# RSPH4A (Radial spoke head protein 4 homolog A) in Homo sapiens

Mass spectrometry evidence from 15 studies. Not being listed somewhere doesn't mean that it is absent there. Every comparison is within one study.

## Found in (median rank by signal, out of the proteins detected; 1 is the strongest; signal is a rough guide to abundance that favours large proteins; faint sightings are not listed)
• small airway  no. 400 of 2600 (1 study)
• air-liquid interface bronchial epithelial cultures (Homo sapiens with Rhinovirus C)  no. 390 of 1900 (1 study)
• lung airway cells  no. 350 of 1500 (1 study)
• nasal epithelium ALI culture  no. 660 of 4300 (1 study)
• nasal epithelium ALI culture (Homo sapiens with Severe acute respiratory syndrome coronavirus 2)  no. 710 of 4300 (1 study)
• bronchoalveolar lavage fluid  no. 620 of 1800 (5 studies, 410 to 1200)
• honeycomb cyst airway  no. 980 of 3500 (1 study)
• upper respiratory tract swabs (Homo sapiens with Severe acute respiratory syndrome coronavirus 2)  no. 620 of 1200 (1 study)
• bronchial epithelial cells  no. 1800 of 3700 (1 study)

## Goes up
• extracellular vesicles isolated from human amniotic fluid; term vs second trimester gestation: 2.7x (n=6)

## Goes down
• laser-microdissected epithelial cells from human fallopian tube lesions and high-grade serous carcinoma; STIL vs FOXJ1-negative epithelium: 5.1x (n=8)
• laser-microdissected epithelial cells from human fallopian tube lesions and high-grade serous carcinoma; p53 signature vs FOXJ1-negative epithelium: 5.2x (n=5)
• early-stage non-small cell lung cancer tumours; large cell carcinoma vs adenocarcinoma: 1.6x (n=22)

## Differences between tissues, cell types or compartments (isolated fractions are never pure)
• laser-microdissected epithelial cells from human fallopian tube lesions and high-grade serous carcinoma; FOXJ1-positive vs FOXJ1-negative epithelium: 3.2x higher (n=25)
• laser-microdissected formalin-fixed post-mortem human brain tissue; white matter vs cortex in control brain: 7.8x higher (n=3)